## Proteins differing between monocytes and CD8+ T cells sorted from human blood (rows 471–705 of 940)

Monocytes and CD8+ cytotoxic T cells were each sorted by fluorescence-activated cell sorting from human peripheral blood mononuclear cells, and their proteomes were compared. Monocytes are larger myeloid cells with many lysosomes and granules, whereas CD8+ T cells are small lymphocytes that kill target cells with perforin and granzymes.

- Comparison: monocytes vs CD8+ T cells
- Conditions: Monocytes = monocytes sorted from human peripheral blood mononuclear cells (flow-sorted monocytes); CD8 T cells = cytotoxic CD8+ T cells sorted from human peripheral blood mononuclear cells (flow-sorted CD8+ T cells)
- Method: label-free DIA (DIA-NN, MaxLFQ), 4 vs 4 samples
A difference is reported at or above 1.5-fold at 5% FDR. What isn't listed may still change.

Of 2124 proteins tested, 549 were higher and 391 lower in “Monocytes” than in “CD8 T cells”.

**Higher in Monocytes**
DCC-interacting protein 13-alpha (APPL1): 2.9-fold, 4/4 agree; Signal peptide peptidase (HM13): 2.9-fold, 4/4 agree; Charged multivesicular body protein 4b (CHMP4B): 2.9-fold, 4/4 agree; Dolichyl-diphosphooligosaccharide--protein glycosyltransferase subunit MAGT1 (MAGT1): 2.9-fold, 4/4 agree; Signal transducer and activator of transcription 2 (STAT2): 2.9-fold, 4/4 agree; Vesicle-fusing ATPase (NSF): 2.9-fold, 4/4 agree; Caspase-1 (CASP1): 2.9-fold, 4/4 agree; V-type proton ATPase subunit E 1 (ATP6V1E1): 2.9-fold, 4/4 agree; Translocon-associated protein subunit delta (SSR4): 2.9-fold, 4/4 agree; 1,4-alpha-glucan-branching enzyme (GBE1): 2.9-fold, 4/4 agree; 1-phosphatidylinositol 4,5-bisphosphate phosphodiesterase beta-2 (PLCB2): 2.8-fold, 4/4 agree; Arf-GAP domain and FG repeat-containing protein 1 (AGFG1): 2.8-fold, 4/4 agree; Ras-related protein Rab-7a (RAB7A): 2.8-fold, 4/4 agree; Aminopeptidase B (RNPEP): 2.8-fold, 4/4 agree; Dolichyl-diphosphooligosaccharide--protein glycosyltransferase 48 kDa subunit (DDOST): 2.8-fold, 4/4 agree; Charged multivesicular body protein 6 (CHMP6): 2.8-fold, 4/4 agree; Phosphatidylinositol 3,4,5-trisphosphate-dependent Rac exchanger 1 protein (PREX1): 2.8-fold, 4/4 agree; Serine beta-lactamase-like protein LACTB, mitochondrial (LACTB): 2.8-fold, 4/4 agree; Peptidyl-prolyl cis-trans isomerase FKBP1A (FKBP1A): 2.8-fold, 4/4 agree; Beta-1-syntrophin (SNTB1): 2.8-fold, 4/4 agree; Proteasome activator complex subunit 3 (PSME3): 2.8-fold, 4/4 agree; Protein S100-A10 (S100A10): 2.8-fold, 4/4 agree; Unconventional myosin-If (MYO1F): 2.8-fold, 4/4 agree; DnaJ homolog subfamily C member 7 (DNAJC7): 2.8-fold, 4/4 agree; Glutamine--tRNA ligase (QARS1): 2.7-fold, 4/4 agree; Heme-binding protein 2 (HEBP2): 2.7-fold, 4/4 agree; Annexin A4 (ANXA4): 2.7-fold, 4/4 agree; Vinculin (VCL): 2.7-fold, 4/4 agree; Beta-hexosaminidase subunit beta (HEXB): 2.7-fold, 4/4 agree; Ubiquitin carboxyl-terminal hydrolase 15 (USP15): 2.7-fold, 4/4 agree.
Retinoid-inducible serine carboxypeptidase (SCPEP1): 2.7-fold, 4/4 agree; ADP-ribosylation factor-like protein 8A (ARL8A): 2.7-fold, 4/4 agree; EF-hand domain-containing protein D2 (EFHD2): 2.7-fold, 4/4 agree; Vacuolar protein sorting-associated protein 26A (VPS26A): 2.6-fold, 4/4 agree; Ribonuclease inhibitor (RNH1): 2.6-fold, 4/4 agree; Cell cycle control protein 50A (TMEM30A): 2.6-fold, 4/4 agree; Ras-related protein Rab-5C (RAB5C): 2.6-fold, 4/4 agree; Alpha-enolase (ENO1): 2.6-fold, 4/4 agree; Abl interactor 1 (ABI1): 2.6-fold, 4/4 agree; Protein phosphatase 1F (PPM1F): 2.6-fold, 4/4 agree; Ankyrin repeat domain-containing protein 13A (ANKRD13A): 2.6-fold, 4/4 agree; Zyxin (ZYX): 2.6-fold, 4/4 agree; Migration and invasion enhancer 1 (MIEN1): 2.6-fold, 4/4 agree; Sorting nexin-1 (SNX1): 2.6-fold, 4/4 agree; Nesprin-3 (SYNE3): 2.6-fold, 4/4 agree; Glycerol-3-phosphate dehydrogenase, mitochondrial (GPD2): 2.6-fold, 4/4 agree; Tripeptidyl-peptidase 1 (TPP1): 2.6-fold, 4/4 agree; Persulfide dioxygenase ETHE1, mitochondrial (ETHE1): 2.6-fold, 4/4 agree; V-type proton ATPase subunit S1 (ATP6AP1): 2.5-fold, 4/4 agree; Malectin (MLEC): 2.5-fold, 4/4 agree; Very long-chain specific acyl-CoA dehydrogenase, mitochondrial (ACADVL): 2.5-fold, 4/4 agree; A-kinase anchor protein 13 (AKAP13): 2.5-fold, 4/4 agree; 14-3-3 protein gamma (YWHAG): 2.5-fold, 4/4 agree; Ras suppressor protein 1 (RSU1): 2.5-fold, 4/4 agree; Dolichyl-diphosphooligosaccharide--protein glycosyltransferase subunit STT3A (STT3A): 2.5-fold, 4/4 agree; Calreticulin (CALR): 2.5-fold, 4/4 agree; Cytosol aminopeptidase (LAP3): 2.5-fold, 4/4 agree; Serine/threonine-protein kinase TAO3 (TAOK3): 2.5-fold, 4/4 agree; CapZ-interacting protein (RCSD1): 2.5-fold, 4/4 agree; Tumor necrosis factor alpha-induced protein 8-like protein 2 (TNFAIP8L2): 2.5-fold, 4/4 agree.
Tubulin-specific chaperone A (TBCA): 2.5-fold, 4/4 agree; Myotrophin (MTPN): 2.5-fold, 4/4 agree; Hypoxia up-regulated protein 1 (HYOU1): 2.5-fold, 4/4 agree; Serine hydroxymethyltransferase, mitochondrial (SHMT2): 2.5-fold, 4/4 agree; Cyclin-dependent kinase 6 (CDK6): 2.4-fold, 4/4 agree; Translation initiation factor eIF2B subunit alpha (EIF2B1): 2.4-fold, 4/4 agree; Calnexin (CANX): 2.4-fold, 4/4 agree; Ras-related protein Rab-14 (RAB14): 2.4-fold, 4/4 agree; Flotillin-1 (FLOT1): 2.4-fold, 4/4 agree; Phosphoribosylformylglycinamidine synthase (PFAS): 2.4-fold, 4/4 agree; Sorting nexin-2 (SNX2): 2.4-fold, 4/4 agree; Hypoxanthine-guanine phosphoribosyltransferase (HPRT1): 2.4-fold, 4/4 agree; Transmembrane emp24 domain-containing protein 7 (TMED7): 2.4-fold, 4/4 agree; Nucleoside diphosphate kinase A (NME1): 2.4-fold, 4/4 agree; Mannose-1-phosphate guanylyltransferase regulatory subunit alpha (GMPPA): 2.4-fold, 4/4 agree; Ras-related protein Rab-5A (RAB5A): 2.4-fold, 4/4 agree; Bone marrow stromal antigen 2 (BST2): 2.3-fold, 4/4 agree; ATPase GET3 (GET3): 2.3-fold, 4/4 agree; Transport and Golgi organization protein 1 homolog (MIA3): 2.3-fold, 4/4 agree; Opioid growth factor receptor (OGFR): 2.3-fold, 4/4 agree; Dolichyl-diphosphooligosaccharide--protein glycosyltransferase subunit 1 (RPN1): 2.3-fold, 4/4 agree; Thymidylate kinase (DTYMK): 2.3-fold, 4/4 agree; Vacuolar protein sorting-associated protein 35 (VPS35): 2.3-fold, 4/4 agree; Charged multivesicular body protein 4a (CHMP4A): 2.3-fold, 4/4 agree; Intercellular adhesion molecule 3 (ICAM3): 2.3-fold, 4/4 agree; Nucleobindin-2 (NUCB2): 2.3-fold, 4/4 agree; Ras GTPase-activating-like protein IQGAP2 (IQGAP2): 2.3-fold, 4/4 agree; Protein-arginine deiminase type-2 (PADI2): 2.3-fold, 4/4 agree; EH domain-containing protein 4 (EHD4): 2.3-fold, 4/4 agree; ER membrane protein complex subunit 1 (EMC1): 2.3-fold, 4/4 agree.
Nicastrin (NCSTN): 2.3-fold, 4/4 agree; Glucose-6-phosphate isomerase (GPI): 2.3-fold, 4/4 agree; Protein TFG (TFG): 2.3-fold, 4/4 agree; GDP-mannose 4,6 dehydratase (GMDS): 2.3-fold, 4/4 agree; Interferon-induced 35 kDa protein (IFI35): 2.3-fold, 4/4 agree; Growth factor receptor-bound protein 2 (GRB2): 2.3-fold, 4/4 agree; Vasodilator-stimulated phosphoprotein (VASP): 2.3-fold, 4/4 agree; Protein S100-A4 (S100A4): 2.3-fold, 4/4 agree; Glia maturation factor gamma (GMFG): 2.3-fold, 4/4 agree; Inosine-5'-monophosphate dehydrogenase 2 (IMPDH2): 2.2-fold, 4/4 agree; Ras-related protein Rab-8A (RAB8A): 2.2-fold, 4/4 agree; Protein disulfide-isomerase A4 (PDIA4): 2.2-fold, 4/4 agree; ER membrane protein complex subunit 2 (EMC2): 2.2-fold, 4/4 agree; Ras-related protein Rab-10 (RAB10): 2.2-fold, 4/4 agree; Complex I assembly factor ACAD9, mitochondrial (ACAD9): 2.2-fold, 4/4 agree; Kinesin-1 heavy chain (KIF5B): 2.2-fold, 4/4 agree; Transaldolase (TALDO1): 2.2-fold, 4/4 agree; Glutamine-dependent NAD(+) synthetase (NADSYN1): 2.2-fold, 4/4 agree; ATP-citrate synthase (ACLY): 2.2-fold, 4/4 agree; Phosphoglycerate mutase 1 (PGAM1): 2.2-fold, 4/4 agree; Protein HTATIP2 (HTATIP2): 2.2-fold, 4/4 agree; AP-2 complex subunit alpha-1 (AP2A1): 2.2-fold, 4/4 agree; Vesicle-associated membrane protein 3 (VAMP3): 2.2-fold, 4/4 agree; Peptidyl-prolyl cis-trans isomerase B (PPIB): 2.2-fold, 4/4 agree; Alpha-soluble NSF attachment protein (NAPA): 2.1-fold, 4/4 agree; Dolichyl-diphosphooligosaccharide--protein glycosyltransferase subunit DAD1 (DAD1): 2.1-fold, 4/4 agree; Glycogen phosphorylase, liver form (PYGL): 2.1-fold, 4/4 agree.

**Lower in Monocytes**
Splicing regulator ARVCF (ARVCF): 2.1-fold, 3/3 agree; Myeloid leukemia factor 2 (MLF2): 2.1-fold, 3/3 agree; NEDD8-activating enzyme E1 regulatory subunit (NAE1): 2.1-fold, 4/4 agree; 4-trimethylaminobutyraldehyde dehydrogenase (ALDH9A1): 2.1-fold, 4/4 agree; Thioredoxin-related transmembrane protein 4 (TMX4): 2.1-fold, 4/4 agree; Exosome complex exonuclease RRP44 (DIS3): 2.1-fold, 4/4 agree; FLYWCH family member 2 (FLYWCH2): 2.1-fold, 4/4 agree; Transcription elongation factor A protein 1 (TCEA1): 2.1-fold, 4/4 agree; Ribosomal L1 domain-containing protein 1 (RSL1D1): 2.1-fold, 4/4 agree; Dihydrolipoyllysine-residue acetyltransferase component of pyruvate dehydrogenase complex, mitochondrial (DLAT): 2.1-fold, 4/4 agree; DNA repair nuclease/redox regulator APEX1 (APEX1): 2.1-fold, 4/4 agree; X-ray repair cross-complementing protein 6 (XRCC6): 2.1-fold, 4/4 agree; WD40 repeat-containing protein SMU1 (SMU1): 2.1-fold, 4/4 agree; Transformer-2 protein homolog alpha (TRA2A): 2.1-fold, 4/4 agree; DNA-binding protein Ikaros (IKZF1): 2-fold, 4/4 agree; Succinyl-CoA:3-ketoacid coenzyme A transferase 1, mitochondrial (OXCT1): 2-fold, 4/4 agree; Dipeptidyl peptidase 2 (DPP7): 2-fold, 4/4 agree.
WD repeat-containing protein 37 (WDR37): 2-fold, 4/4 agree; Gamma-adducin (ADD3): 2-fold, 4/4 agree; Microtubule-associated protein 4 (MAP4): 2-fold, 4/4 agree; SUMO-activating enzyme subunit 1 (SAE1): 2-fold, 4/4 agree; mRNA cap guanine-N(7) methyltransferase (RNMT): 2-fold, 3/3 agree; Transmembrane protein 43 (TMEM43): 2-fold, 4/4 agree; ATP-dependent RNA helicase DDX1 (DDX1): 2-fold, 4/4 agree; Probable ATP-dependent RNA helicase DDX6 (DDX6): 2-fold, 4/4 agree; Zinc finger CCCH-type antiviral protein 1 (ZC3HAV1): 2-fold, 4/4 agree; NAD(P)H-hydrate epimerase (NAXE): 2-fold, 4/4 agree; Protein PBDC1 (PBDC1): 2-fold, 4/4 agree; ATP-binding cassette sub-family E member 1 (ABCE1): 2-fold, 4/4 agree; Acylglycerol kinase, mitochondrial (AGK): 2-fold, 2/2 agree; EH domain-containing protein 1 (EHD1): 2-fold, 4/4 agree; SUN domain-containing protein 2 (SUN2): 2-fold, 4/4 agree; Aldo-keto reductase family 1 member B1 (AKR1B1): 2-fold, 4/4 agree; tRNA (adenine(58)-N(1))-methyltransferase non-catalytic subunit TRM6 (TRMT6): 2-fold, 3/3 agree.
WD repeat-containing protein 82 (WDR82): 2-fold, 4/4 agree; Lymphocyte cytosolic protein 2 (LCP2): 2-fold, 4/4 agree; Transcription factor p65 (RELA): 2-fold, 4/4 agree; RNA cytosine C(5)-methyltransferase NSUN2 (NSUN2): 1.9-fold, 4/4 agree; Cullin-associated NEDD8-dissociated protein 1 (CAND1): 1.9-fold, 4/4 agree; Succinate--CoA ligase [ADP/GDP-forming] subunit alpha, mitochondrial (SUCLG1): 1.9-fold, 4/4 agree; Mitochondrial import receptor subunit TOM70 (TOMM70): 1.9-fold, 4/4 agree; Nuclear receptor-binding protein (NRBP1): 1.9-fold, 4/4 agree; Cytokine receptor-like factor 3 (CRLF3): 1.9-fold, 4/4 agree; 2-oxoglutarate dehydrogenase complex component E1 (OGDH): 1.9-fold, 4/4 agree; Succinate dehydrogenase [ubiquinone] flavoprotein subunit, mitochondrial (SDHA): 1.9-fold, 4/4 agree; Glycogen phosphorylase, brain form (PYGB): 1.9-fold, 4/4 agree; Isoleucine--tRNA ligase, mitochondrial (IARS2): 1.9-fold, 4/4 agree; Striatin (STRN): 1.9-fold, 4/4 agree; SH2/SH3 adapter protein NCK1 (NCK1): 1.9-fold, 4/4 agree; Putative protein-lysine deacylase ABHD14B (ABHD14B): 1.9-fold, 4/4 agree; SH3 domain-binding protein 1 (SH3BP1): 1.9-fold, 4/4 agree.
Host cell factor 1 (HCFC1): 1.9-fold, 4/4 agree; Very-long-chain enoyl-CoA reductase (TECR): 1.9-fold, 4/4 agree; DENN domain-containing protein 1C (DENND1C): 1.9-fold, 3/3 agree; X-ray repair cross-complementing protein 5 (XRCC5): 1.9-fold, 4/4 agree; Na(+)/H(+) exchange regulatory cofactor NHE-RF1 (NHERF1): 1.9-fold, 4/4 agree; RNA transcription, translation and transport factor protein (RTRAF): 1.9-fold, 4/4 agree; 14-3-3 protein zeta/delta (YWHAZ): 1.9-fold, 4/4 agree; Nascent polypeptide-associated complex subunit alpha, muscle-specific form (NACA): 1.9-fold, 4/4 agree; Ubiquitin-like modifier-activating enzyme 6 (UBA6): 1.9-fold, 4/4 agree; Cell cycle and apoptosis regulator protein 2 (CCAR2): 1.9-fold, 4/4 agree; Serine/threonine-protein kinase 26 (STK26): 1.9-fold, 4/4 agree; GDP-L-fucose synthase (GFUS): 1.9-fold, 4/4 agree; Selenide, water dikinase 1 (SEPHS1): 1.9-fold, 4/4 agree; LIM and SH3 domain protein 1 (LASP1): 1.9-fold, 4/4 agree; UPF0696 protein C11orf68 (C11orf68): 1.9-fold, 2/2 agree; Leukocyte surface antigen CD47 (CD47): 1.9-fold, 4/4 agree; Protein farnesyltransferase/geranylgeranyltransferase type-1 subunit alpha (FNTA): 1.9-fold, 4/4 agree.
Kinesin-like protein KIF13B (KIF13B): 1.8-fold, 4/4 agree; Activated RNA polymerase II transcriptional coactivator p15 (SUB1): 1.8-fold, 4/4 agree; CD48 antigen (CD48): 1.8-fold, 4/4 agree; Signal transducer and activator of transcription 1-alpha/beta (STAT1): 1.8-fold, 4/4 agree; Histone H3-7 (H3-7): 1.8-fold, 4/4 agree; Scaffold attachment factor B2 (SAFB2): 1.8-fold, 4/4 agree; Transcriptional repressor p66-beta (GATAD2B): 1.8-fold, 4/4 agree; Pyruvate dehydrogenase E1 component subunit beta, mitochondrial (PDHB): 1.8-fold, 4/4 agree; HLA class I histocompatibility antigen, A alpha chain (HLA-A): 1.8-fold, 4/4 agree; RNA-binding protein RO60 (RO60): 1.8-fold, 4/4 agree; Sarcoplasmic/endoplasmic reticulum calcium ATPase 3 (ATP2A3): 1.8-fold, 4/4 agree; Ran-binding protein 3 (RANBP3): 1.8-fold, 4/4 agree; RNA-splicing ligase RtcB homolog (RTCB): 1.8-fold, 4/4 agree; Emerin (EMD): 1.8-fold, 4/4 agree; Serine/arginine-rich splicing factor 4 (SRSF4): 1.8-fold, 4/4 agree; Nucleolin (NCL): 1.8-fold, 4/4 agree; 2',5'-phosphodiesterase 12 (PDE12): 1.8-fold, 4/4 agree.
SUMO-activating enzyme subunit 2 (UBA2): 1.8-fold, 4/4 agree; Ezrin (EZR): 1.8-fold, 4/4 agree; NADH dehydrogenase [ubiquinone] iron-sulfur protein 2, mitochondrial (NDUFS2): 1.8-fold, 4/4 agree; Elongation factor G, mitochondrial (GFM1): 1.8-fold, 4/4 agree; Differentially expressed in FDCP 6 homolog (DEF6): 1.8-fold, 4/4 agree; ADP-ribosylhydrolase ARH3 (ADPRS): 1.8-fold, 4/4 agree; Nucleolar protein 10 (NOL10): 1.8-fold, 4/4 agree; 28S rRNA (cytosine(4447)-C(5))-methyltransferase (NOP2): 1.8-fold, 4/4 agree; Serine/threonine-protein kinase 4 (STK4): 1.8-fold, 4/4 agree; Ubiquitin carboxyl-terminal hydrolase 14 (USP14): 1.8-fold, 4/4 agree; DnaJ homolog subfamily B member 1 (DNAJB1): 1.8-fold, 4/4 agree; Enolase-phosphatase E1 (ENOPH1): 1.8-fold, 4/4 agree; Histone H2A.Z (H2AZ1/H2AZ2): 1.8-fold, 4/4 agree; Phenylalanine--tRNA ligase beta subunit (FARSB): 1.8-fold, 4/4 agree; Copine-1 (CPNE1): 1.8-fold, 4/4 agree; Protein arginine N-methyltransferase 1 (PRMT1): 1.8-fold, 4/4 agree; Ribosomal protein eL42-like (RPL36AL): 1.7-fold, 4/4 agree.
Peroxiredoxin-1 (PRDX1): 1.7-fold, 4/4 agree; Large ribosomal subunit protein eL13 (RPL13): 1.7-fold, 4/4 agree; Lupus La protein (SSB): 1.7-fold, 4/4 agree; Large ribosomal subunit protein eL34 (RPL34): 1.7-fold, 4/4 agree; Replication protein A 32 kDa subunit (RPA2): 1.7-fold, 4/4 agree; Protein argonaute-2 (AGO2): 1.7-fold, 3/3 agree; RNA-binding protein 14 (RBM14): 1.7-fold, 4/4 agree; AH receptor-interacting protein (AIP): 1.7-fold, 4/4 agree; Large ribosomal subunit protein eL21 (RPL21): 1.7-fold, 4/4 agree; Protein LSM14 homolog A (LSM14A): 1.7-fold, 4/4 agree; Programmed cell death protein 6 (PDCD6): 1.7-fold, 4/4 agree; Ribosomal RNA small subunit methyltransferase NEP1 (EMG1): 1.7-fold, 3/3 agree; Heterogeneous nuclear ribonucleoprotein D-like (HNRNPDL): 1.7-fold, 4/4 agree; Hydroxyacylglutathione hydrolase, mitochondrial (HAGH): 1.7-fold, 4/4 agree; Transcription intermediary factor 1-beta (TRIM28): 1.7-fold, 4/4 agree; Large ribosomal subunit protein uL24 (RPL26): 1.7-fold, 4/4 agree.